**Bos taurus ACTR2 (Actin-related protein 2)**

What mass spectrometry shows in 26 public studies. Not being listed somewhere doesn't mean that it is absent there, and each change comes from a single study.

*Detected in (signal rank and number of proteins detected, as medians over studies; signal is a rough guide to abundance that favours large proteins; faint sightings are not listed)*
- peripheral blood lymphocytes  no. 38 of 1900 (1 study)
- submandibular gland  no. 130 of 3100 (1 study)
- milk somatic cells  no. 130 of 1500 (1 study)
- myoblasts  no. 230 of 4800 (1 study)
- MDBK cells (Bos taurus with Caprine alphaherpesvirus 1)  no. 290 of 3100 (1 study)
- MDBK cells  no. 290 of 3100 (1 study)
- soft palate epithelial cells (Bos taurus with Foot-and-mouth disease virus)  no. 300 of 2400 (1 study)
- granulosa cells  no. 380 of 4100 (1 study)
- corpus luteum  no. 260 of 1700 (1 study)
- kidney  no. 630 of 5200 (1 study)
- arcuate nucleus  no. 590 of 4300 (1 study)
- oocytes  no. 270 of 840 (1 study)
- rumen epithelium  no. 520 of 3000 (1 study)
- anterior pituitary  no. 590 of 3800 (1 study)
- endometrial epithelial cells  no. 420 of 1700 (1 study)
- blastocyst  no. 600 of 2200 (2 studies, 370 to 820)
- embryo  no. 550 of 1700 (1 study)
- 8-12 cell embryo  no. 590 of 1600 (1 study)
- testis  no. 1000 of 4400 (1 study)
- cumulus cells  no. 720 of 2100 (1 study)
- cerebral cortex  no. 550 of 1200 (1 study)
- 4-6 cell embryo  no. 650 of 1600 (1 study)
- vitreous humor  no. 570 of 1200 (1 study)
- sperm  no. 1000 of 2500 (1 study)

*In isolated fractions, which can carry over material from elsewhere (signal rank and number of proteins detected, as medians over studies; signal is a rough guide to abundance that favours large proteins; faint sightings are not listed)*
- vitreous humor, extracellular vesicles  no. 260 of 970 (1 study)
- lens cortex, insoluble fraction  no. 290 of 1200 (1 study)
- ovarian medulla, decellularized extracellular matrix  no. 440 of 2200 (1 study)
- uterine fluid, extracellular vesicles  no. 480 of 2100 (1 study)
- oviduct, decellularized extracellular matrix  no. 570 of 2500 (1 study)
- ovarian cortex, decellularized extracellular matrix  no. 520 of 1900 (1 study)
- heart, mitochondria  no. 820 of 3500 (1 study)